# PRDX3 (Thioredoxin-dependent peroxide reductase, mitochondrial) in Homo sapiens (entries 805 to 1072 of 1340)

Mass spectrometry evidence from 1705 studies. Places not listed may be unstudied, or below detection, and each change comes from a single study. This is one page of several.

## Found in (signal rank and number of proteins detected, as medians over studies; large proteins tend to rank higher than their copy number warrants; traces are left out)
• amnion [rank 580 of 2100 (1 study)]
• HFFF2 cells [rank 1000 of 6700 (1 study)]
• epidermis [rank 600 of 2300 (3 studies, 420 to 740)]
• WI-38 cells [rank 630 of 2500 (1 study)]
• SNU-423 cells [rank 1000 of 6600 (1 study)]
• urothelial tumor cells [rank 770 of 3700 (1 study)]
• mammary gland [rank 400 of 950 (1 study)]
• endothelial cells [rank 660 of 2700 (2 studies, 95 to 1200)]
• sural nerve [rank 390 of 920 (1 study)]
• iPSC-derived cortical neurons [rank 960 of 5500 (2 studies, 250 to 1700)]
• A549 cells (Homo sapiens with Simian adenovirus Y25 with Severe acute respiratory syndrome coronavirus 2) [rank 1000 of 6400 (1 study)]
• pleura [rank 980 of 5500 (1 study)]
• nasal mucosa [rank 650 of 2400 (2 studies, 230 to 1100)]
• lymph node perfusate [rank 510 of 1500 (1 study)]
• iPS cells [rank 780 of 3400 (5 studies, 180 to 840)]
• abdominal aorta [rank 330 of 600 (1 study)]
• decidua [rank 600 of 1900 (1 study)]
• bone marrow stromal cells [rank 740 of 2800 (2 studies, 710 to 760)]
• HK-2 cells (Homo sapiens with Severe acute respiratory syndrome coronavirus 2) [rank 920 of 4300 (1 study)]
• HEK293T cells (Homo sapiens with Human immunodeficiency virus 1) [rank 420 of 890 (1 study)]
• intracranial artery [rank 290 of 420 (1 study)]
• MDA-MB-436 cells [rank 570 of 1600 (1 study)]
• HFFF-TERT fibroblasts (Homo sapiens with human cytomegalovirus) [rank 1100 of 5800 (1 study)]
• bronchoalveolar lavage fluid [rank 640 of 2000 (3 studies, 160 to 1200)]
• chorionic villi [rank 480 of 1100 (2 studies, 400 to 570)]
• urothelial tumoroids [rank 880 of 3800 (1 study)]
• AMO-1 cells [rank 900 of 3900 (2 studies, 86 to 1700)]
• uterosacral ligament [rank 430 of 870 (1 study)]
• neural retina [rank 410 of 810 (1 study)]
• CHME3 cells [rank 890 of 3800 (1 study)]
• myospheres [rank 730 of 2500 (1 study)]
• fibroblasts (Homo sapiens with human cytomegalovirus) [rank 1200 of 6600 (1 study)]
• spinal cord [rank 420 of 820 (1 study)]
• BT-549 cells [rank 1100 of 5900 (4 studies, 630 to 1600)]
• NCH82 cells [rank 770 of 2600 (1 study)]
• AC16 cells (Homo sapiens with Severe acute respiratory syndrome coronavirus 2) [rank 1000 of 4400 (1 study)]
• diffuse intrinsic pontine glioma cells [rank 780 of 2600 (1 study)]
• giant cell tumor of bone cells [rank 1300 of 7000 (1 study)]
• leukocytes [rank 460 of 880 (1 study)]
• cervical squamous cell carcinoma cells [rank 1200 of 6300 (1 study)]
• saliva (microbial community with Homo sapiens) [rank 530 of 1100 (1 study)]
• endometrial organoids [rank 520 of 1100 (1 study)]
• menstrual blood-derived mesenchymal stem cells [rank 570 of 1300 (1 study)]
• gingival crevicular fluid [rank 480 of 880 (1 study)]
• HFFF2 cells (Homo sapiens with Human betaherpesvirus 5) [rank 1300 of 6800 (1 study)]
• lymphoblastoid cells [rank 960 of 3600 (2 studies, 700 to 1200)]
• nucleus pulposus [rank 470 of 830 (1 study)]
• HFE145 cells [rank 790 of 2400 (1 study)]
• LM2 cells [rank 1400 of 7400 (1 study)]
• OKF6/TERT1 cells [rank 1100 of 4100 (1 study)]
• sperm [rank 1200 of 5000 (5 studies, 990 to 1500)]
• luminal progenitor cells [rank 1300 of 5800 (1 study)]
• bone marrow stromal stem cells [rank 1000 of 3700 (1 study)]
• feces [rank 410 of 610 (1 study)]
• alveoli [rank 630 of 1400 (1 study)]
• KM12L4a cells [rank 1300 of 5600 (1 study)]
• MRC-5 cells (Homo sapiens with Simian adenovirus Y25 with Severe acute respiratory syndrome coronavirus 2) [rank 1300 of 5900 (1 study)]
• osteosarcoma cells [rank 1400 of 7100 (1 study)]
• ocular surface [rank 690 of 1600 (1 study)]
• tumor [rank 1400 of 6200 (1 study)]
• upper respiratory tract swabs (Homo sapiens with Severe acute respiratory syndrome coronavirus 2) [rank 600 of 1200 (1 study)]
• BT40 cells [rank 1200 of 4600 (1 study)]
• MOLT-4 cells [rank 1300 of 5600 (2 studies, 1100 to 1500)]
• midbrain organoids [rank 1200 of 4400 (2 studies, 730 to 1600)]
• nasal secretions [rank 680 of 1400 (1 study)]
• C-33 A cells [rank 680 of 1400 (1 study)]
• GSC456 glioblastoma stem cells [rank 1500 of 7000 (1 study)]
• saliva [rank 620 of 1100 (2 studies, 480 to 760)]
• KMS-34 cells [rank 1300 of 4700 (1 study)]
• subplate [rank 540 of 830 (1 study)]
• KBM-7 cells [rank 1600 of 7500 (1 study)]
• tear fluid and conjunctival cells [rank 630 of 1100 (1 study)]
• uterine fluid [rank 940 of 2400 (1 study)]
• MCF7-TR cells [rank 690 of 1300 (1 study)]
• JJN-3 cells [rank 1800 of 8400 (1 study)]
• renal proximal tubular epithelial cells [rank 1700 of 7500 (1 study)]
• tear fluid [rank 1100 of 3100 (3 studies, 950 to 1300)]
• inner annulus fibrosus [rank 630 of 970 (1 study)]
• renal proximal tubular epithelial cells (Homo sapiens with BK polyomavirus) [rank 1800 of 7500 (1 study)]
• HFF cells infected with parasites (Toxoplasma gondii with Homo sapiens) [rank 1300 of 4000 (1 study)]
• stratum corneum [rank 1300 of 3500 (1 study)]
• MRC-5 cells [rank 1300 of 3500 (3 studies, 610 to 1600)]
• NCM460 cells [rank 800 of 1300 (1 study)]
• osteoblasts [rank 1900 of 7100 (1 study)]
• hematopoietic stem cells [rank 1300 of 3500 (1 study)]
• HFFF-TERT fibroblasts (Homo sapiens with Human betaherpesvirus 5) [rank 1900 of 7000 (2 studies, 1700 to 2100)]
• surgical drain fluid [rank 930 of 1700 (1 study)]
• RD cells (Homo sapiens with Enterovirus A71) [rank 1200 of 2600 (1 study)]
• outer annulus fibrosus [rank 960 of 1500 (1 study)]
• imBMEP-A cells [rank 1500 of 3500 (1 study)]
• HCCLM3 cells [rank 2000 of 5800 (1 study)]
• iPSC-derived cardioids [rank 1800 of 4600 (1 study)]
• semen [rank 1200 of 1800 (1 study)]
• oral squamous cell carcinoma tissue [rank 1100 of 1700 (1 study)]
• HLE-B3 cells [rank 1900 of 4600 (1 study)]
• TIG-3 cells [rank 2400 of 6700 (1 study)]
• NCI-H1568 cells [rank 2500 of 7200 (1 study)]
• fibroblasts (Homo sapiens with Murine respirovirus) [rank 2700 of 7300 (1 study)]
• SCC13 cells [rank 2100 of 4400 (1 study)]
• K029A cells [rank 2800 of 6600 (1 study)]
• urothelial cells [rank 3600 of 7500 (1 study)]
• urothelial cells (Homo sapiens with BK polyomavirus) [rank 3600 of 7500 (1 study)]
• RC-K8 cells [rank 4100 of 7800 (1 study)]

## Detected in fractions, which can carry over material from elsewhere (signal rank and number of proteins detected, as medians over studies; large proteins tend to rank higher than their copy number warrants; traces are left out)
• HEK293T cells, mitochondria [rank 12 of 2800 (3 studies, 11 to 16)]
• liver, mitochondria [rank 7 of 480 (1 study)]
• SH-SY5Y cells, mitochondria [rank 19 of 3000 (1 study)]
• H1299 cells, nuclear inclusions [rank 23 of 3300 (1 study)]
• HEK293 cells, mitochondria [rank 23 of 2900 (7 studies, 13 to 73)]
• HAP1 cells, mitochondria [rank 25 of 2700 (1 study)]
• U2OS cells, mitochondrial membranes [rank 29 of 3600 (1 study)]
• MDA-MB-231 cells, mitochondria [rank 23 of 2100 (1 study)]
• K562 cells, mitochondria soluble fraction [rank 26 of 2200 (1 study)]
• HEK293 cells, soluble fraction [rank 44 of 4300 (1 study)]
• K562 cells, mitochondria [rank 38 of 3100 (1 study)]
• HD-MB03 cells, nucleus [rank 33 of 2200 (1 study)]
• MCF-12F cells, mitochondria [rank 35 of 2100 (1 study)]
• HEK293F cells, microsomes [rank 50 of 3500 (1 study)]
• U2OS cells, mitochondria-enriched membranes [rank 60 of 3900 (1 study)]
• fibroblasts, mitochondria-enriched membranes [rank 54 of 3100 (1 study)]
• MDA-MB-231 cells, membranes [rank 67 of 4300 (1 study)]
• T47D cells, mitochondria [rank 54 of 2100 (1 study)]
• induced pluripotent stem cells, mitochondria-enriched membranes [rank 76 of 3300 (1 study)]
• fibroblasts, mitochondria [rank 64 of 2300 (1 study)]
• A549 cells, late endosomes (Homo sapiens with Influenza A virus) [rank 150 of 7200 (1 study)]
• HEK293F cells, cytoplasm [rank 140 of 5700 (1 study)]
• U2OS cells, mitochondria [rank 86 of 2100 (1 study)]
• HEK293 cells, nucleoplasm [rank 110 of 3700 (2 studies, 58 to 170)]
• IMR-90 cells, soluble fraction [rank 160 of 7100 (1 study)]
• foreskin fibroblasts, cytoplasm [rank 150 of 5900 (1 study)]
• liver, RIPA-soluble fraction [rank 96 of 2200 (1 study)]
• umbilical vein endothelial cells, mitochondria [rank 110 of 2900 (1 study)]
• MCF7 cells, membrane and organelle fraction [rank 89 of 1800 (1 study)]
• MDS-L cells, nucleus [rank 100 of 2400 (1 study)]
• kidney organoids, cellular fraction [rank 140 of 4100 (1 study)]
• engineered vascular tissue, soluble extract [rank 200 of 8100 (1 study)]
• iPSC-derived motor neurons, synaptosomes [rank 120 of 3300 (1 study)]
• glomerulus, cellular fraction [rank 110 of 2300 (1 study)]
• kidney tubulointerstitium, cellular fraction [rank 100 of 2000 (1 study)]
• HCT116 cells, nucleus [rank 140 of 3500 (3 studies, 59 to 580)]
• glioblastoma cells, mitochondria-associated membranes [rank 200 of 7500 (1 study)]
• apoptotic bodies, extracellular vesicles [rank 110 of 2200 (1 study)]
• umbilical vein endothelial cells, mitochondria (Homo sapiens with Acinetobacter baumannii) [rank 130 of 2600 (1 study)]
• substantia nigra, synaptosomes [rank 83 of 1100 (1 study)]
• HCT116 cells, mitochondria [rank 120 of 1900 (2 studies, 100 to 140)]
• lung, soluble fraction [rank 140 of 2300 (1 study)]
• DOK cells, migrasomes [rank 150 of 2300 (1 study)]
• SH-SY5Y cells, cell surface [rank 150 of 2300 (1 study)]
• skeletal muscle, mitochondria-enriched fraction [rank 110 of 1100 (1 study)]
• brain white matter, myelin [rank 230 of 4600 (1 study)]
• HEK293 cells, nucleus [rank 120 of 1200 (1 study)]
• C-33 A cells, cytoplasm [rank 160 of 2300 (1 study)]
• SiHa cells, cytoplasm [rank 170 of 2200 (1 study)]
• K562 cells, mitochondria insoluble fraction [rank 190 of 2700 (1 study)]
• 16HBE14o- cells, microvesicles [rank 220 of 3800 (1 study)]
• BLaER1 cells, chromatin [rank 260 of 4800 (1 study)]
• MM.1S cells, cell surface [rank 200 of 2900 (1 study)]
• substantia nigra, neuromelanin granules [rank 160 of 1800 (1 study)]
• myeloma plasma cells, cell surface [rank 170 of 2000 (1 study)]
• NCCIT cells, membranes [rank 220 of 3400 (1 study)]
• LAPC-4 cells, extracellular vesicles [rank 300 of 5600 (1 study)]
• retina, lysis buffer extract [rank 280 of 4400 (1 study)]
• MIA PaCa-2 cells, soluble fraction [rank 190 of 2000 (1 study)]
• engineered vascular tissue, ECM-enriched extract (guanidine) [rank 370 of 7800 (1 study)]
• HEK293T cells, mitoribosomes [rank 100 of 580 (1 study)]
• liver, low-speed pellet [rank 260 of 3600 (1 study)]
• kidney organoids, extracellular matrix [rank 260 of 3500 (1 study)]
• HCT116 cells, cytoplasm [rank 240 of 3000 (2 studies, 81 to 390)]
• BV-173 cells, cell surface [rank 220 of 2500 (1 study)]
• HEK293T cells, lysosomes [rank 250 of 2700 (1 study)]
• IMR-90 cells, lysosomes [rank 170 of 1300 (1 study)]
• blood plasma, extracellular vesicles [rank 210 of 1900 (2 studies, 150 to 270)]
• Caco-2 cells, culture medium [rank 220 of 2100 (2 studies, 120 to 330)]
• iPSC-derived astrocytes, culture medium [rank 280 of 3100 (1 study)]
• angular gyrus, Sarkosyl-soluble fraction [rank 320 of 4000 (1 study)]
• frontal cortex, sarkosyl-insoluble fraction [rank 240 of 2100 (1 study)]
• BEAS-2B cells, cytoplasm [rank 320 of 3800 (1 study)]
• lung cancer cell lines, culture medium [rank 340 of 4100 (1 study)]
• TOM-1 cells, cell surface [rank 260 of 2300 (1 study)]
• LNCaP cells, extracellular vesicles [rank 330 of 3800 (1 study)]
• pancreatic ductal adenocarcinoma cells, secretome [rank 300 of 3100 (1 study)]
• THP-1 macrophages, culture medium [rank 180 of 1100 (2 studies, 140 to 220)]
• THP-1 cells, culture medium [rank 250 of 2000 (1 study)]
• LN-18 cells, culture medium [rank 130 of 510 (1 study)]
• adipocytes, culture medium [rank 230 of 1600 (1 study)]
• primary hepatocytes, culture medium [rank 170 of 870 (1 study)]
• U2OS cells, microtubule-enriched residue [rank 310 of 2800 (1 study)]
• frontal cortex, aggregate-depleted supernatant [rank 230 of 1500 (1 study)]
• COLO 205 cells, culture medium [rank 280 of 2200 (1 study)]
• HEK293T cells, gel filtration complex fractions [rank 230 of 1500 (1 study)]
• HEK293 cells, culture medium [rank 210 of 1300 (1 study)]
• appendix, lysosome-enriched fraction [rank 270 of 2100 (1 study)]
• myotubes, culture medium [rank 300 of 2500 (1 study)]
• liver, microsomes [rank 370 of 3800 (1 study)]
• L363 cells, cell surface [rank 330 of 3000 (1 study)]
• nasal epithelial cells, mucus [rank 380 of 4000 (1 study)]
• BxPC-3 cells, culture medium [rank 310 of 2600 (1 study)]
• MDA-MB-231 cells, cytosol [rank 400 of 4200 (1 study)]
• bronchial epithelial cells, mucus [rank 400 of 4000 (1 study)]
• bone marrow, extracellular vesicles [rank 200 of 950 (1 study)]
• spinal cord, synaptoneurosomes [rank 480 of 5500 (1 study)]
• K562 cells, lysosomes [rank 400 of 3700 (1 study)]
• MCF-7 cells, culture medium [rank 160 of 580 (1 study)]
• HEK293 cells, exported nanoparticle-condensate complexes [rank 330 of 2500 (1 study)]
• activated naive B cells, organelles [rank 140 of 470 (1 study)]
• fetal cortex cerebroids, soluble ECM fraction [rank 350 of 2800 (1 study)]
• hippocampus, lysis buffer extract [rank 440 of 4300 (1 study)]
• Kelly cells, plasma membrane [rank 390 of 3400 (1 study)]
• THP-1 macrophages, lipid droplets [rank 270 of 1600 (1 study)]
• HCT116 cells, culture medium [rank 330 of 2400 (2 studies, 320 to 350)]
• MOLM-13 cells, mitochondria [rank 310 of 2100 (1 study)]
• HS-5 cells, culture medium [rank 300 of 1900 (1 study)]
• PC-3 cells, membranes [rank 480 of 4600 (1 study)]
• HepG2 cells, mitochondria [rank 290 of 1700 (1 study)]
• amniotic mesenchymal stem cells, culture medium [rank 220 of 970 (1 study)]
• LoVo cells, culture medium [rank 330 of 2100 (1 study)]
• amniotic epithelial cells, culture medium [rank 210 of 890 (1 study)]
• NCI-H358 tumoroids, extracellular matrix extract [rank 360 of 2500 (1 study)]
• pancreatic cancer cell lines, culture medium [rank 470 of 4100 (1 study)]
• substantia nigra pars compacta, neuromelanin granules [rank 250 of 1200 (1 study)]
• frontal cortex, high-speed pellet [rank 240 of 1100 (1 study)]
• pancreatic cancer cell lines, nucleus [rank 390 of 2800 (1 study)]
• colorectal cancer cell lines, culture medium [rank 470 of 4100 (1 study)]
• fetal cortex cerebroids, cellular CHAPS-soluble fraction [rank 390 of 2700 (1 study)]
• vascular smooth muscle cells, extracellular vesicles [rank 460 of 3900 (1 study)]
• SW480 cells, culture medium [rank 450 of 3700 (2 studies, 440 to 460)]
• pancreatic cancer cell lines, cell surface [rank 450 of 3600 (1 study)]
• HT-29 cells, culture medium [rank 350 of 2200 (1 study)]
• MRC-5 cells, membranes [rank 230 of 870 (1 study)]
• brain microvascular endothelial cells, culture medium [rank 320 of 1700 (1 study)]
• keratinocytes, culture medium [rank 270 of 1200 (1 study)]
• HEK293T cells, FUS droplets [rank 380 of 2400 (1 study)]
• fibroblasts, organelles (Homo sapiens with Murine respirovirus) [rank 650 of 6700 (1 study)]
• HCT116 cells, membranes [rank 440 of 3100 (2 studies, 180 to 700)]
• fibroblasts, organelles [rank 650 of 6700 (1 study)]
• SK-N-AS cells, plasma membrane [rank 530 of 4400 (1 study)]
• A549 cells, culture medium [rank 430 of 2900 (2 studies, 370 to 500)]
• angular gyrus, sarkosyl-insoluble fraction [rank 710 of 7500 (1 study)]
• trophectoderm stem cells, nanovesicles [rank 380 of 2100 (1 study)]
• N/TERT keratinocytes, cell surface [rank 440 of 2800 (1 study)]
• SH-SY5Y cells, extracellular neuromelanin-like granules [rank 360 of 1900 (1 study)]
• cerebral cortex, microvessels [rank 660 of 6100 (1 study)]
• HepG2 cells, culture medium [rank 290 of 1100 (1 study)]
• skin, cellular extract [rank 330 of 1500 (1 study)]
• cerebral cortex, synaptoneurosomes [rank 640 of 5400 (1 study)]
• virions (Human betaherpesvirus 5 with Homo sapiens) [rank 460 of 2800 (1 study)]
• Brodmann area 39 cortex, sarkosyl-insoluble fraction [rank 300 of 1200 (1 study)]
• PC-3 cells, extracellular vesicles [rank 520 of 3600 (1 study)]
• cancer-associated fibroblasts, culture medium [rank 560 of 4100 (1 study)]
• PLB-985 cells, extracellular vesicles (Homo sapiens with Aspergillus fumigatus) [rank 360 of 1500 (1 study)]
• retina, RIPA buffer extract [rank 620 of 4600 (1 study)]
• skin, amyloid fibril extract [rank 400 of 1900 (1 study)]
• SEM cells, cell surface [rank 450 of 2400 (1 study)]
• RPMI 8226 cells, cell surface [rank 500 of 2900 (2 studies, 340 to 660)]
• WI-26 fibroblasts, culture medium [rank 420 of 2000 (1 study)]
• liver, RIPA-insoluble fraction [rank 380 of 1600 (1 study)]
• platelets, secretome [rank 420 of 1900 (1 study)]
• PLB-985 cells, extracellular vesicles [rank 370 of 1500 (1 study)]
• NGP cells, plasma membrane [rank 720 of 5500 (1 study)]
• MDA-MB-231 cells, culture medium [rank 500 of 2700 (3 studies, 270 to 720)]
• SUP-B15 cells, cell surface [rank 470 of 2300 (1 study)]
• neuroblastoma xenograft, plasma membrane [rank 640 of 4300 (1 study)]
• MHCC97L cells, culture medium [rank 330 of 1100 (1 study)]
• 16HBE14o- cells, microvesicles (Homo sapiens with Mycobacteroides abscessus) [rank 660 of 4500 (1 study)]
• neuroblastoma tumoroids, culture medium [rank 350 of 1200 (1 study)]
• retinal pigment epithelium, mitochondria-enriched fraction [rank 640 of 4100 (1 study)]
• RS4;11 cells, cell surface [rank 510 of 2600 (1 study)]
• kidney tubulointerstitium, extracellular matrix-enriched fraction [rank 400 of 1500 (1 study)]
• virions (Zaire ebolavirus with Homo sapiens) [rank 590 of 3300 (1 study)]